Anopheles gambiae Hsp83 Heat shock protein 83

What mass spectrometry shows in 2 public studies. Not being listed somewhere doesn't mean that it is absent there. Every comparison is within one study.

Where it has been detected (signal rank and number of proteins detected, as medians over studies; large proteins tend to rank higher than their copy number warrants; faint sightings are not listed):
Ag55 cells (Anopheles gambiae with Autographa californica multiple nucleopolyhedrovirus) — no. 8 of 1300 (1 study)
salivary gland (Anopheles gambiae with Plasmodium berghei) — no. 99 of 3000 (1 study)
salivary gland — no. 93 of 2600 (1 study)